Cricetulus griseus Plbd2 Phospholipase B-like

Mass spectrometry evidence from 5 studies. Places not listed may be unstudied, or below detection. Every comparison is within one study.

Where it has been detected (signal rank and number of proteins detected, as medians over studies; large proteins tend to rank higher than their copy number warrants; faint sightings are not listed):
  CHO-K1GS cells — no. 900 of 4700 (1 study)
  CHO-K1 cells — no. 1600 of 4400 (3 studies, 1400 to 1600)

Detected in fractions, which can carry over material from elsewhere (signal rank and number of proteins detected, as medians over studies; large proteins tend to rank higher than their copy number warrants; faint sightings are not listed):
  CHO cells, culture medium — no. 68 of 1400 (1 study)

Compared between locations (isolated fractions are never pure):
  Cricetulus griseus CHO-K1 cells; small extracellular vesicles vs microvesicles, late death phase: quantified only in EV late death (n=2)